PA 39:6

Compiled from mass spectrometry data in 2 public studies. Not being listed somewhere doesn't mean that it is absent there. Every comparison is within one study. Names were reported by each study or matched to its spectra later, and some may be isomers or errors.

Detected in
- kidney (Mus musculus) — 2 studies
- blood plasma (Mus musculus) — 1 study
- retina (Mus musculus) — 1 study
- sciatic nerve (Mus musculus) — 1 study

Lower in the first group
- retina of mice; db/db diabetic vs db/m control: 2.7-fold (n=10)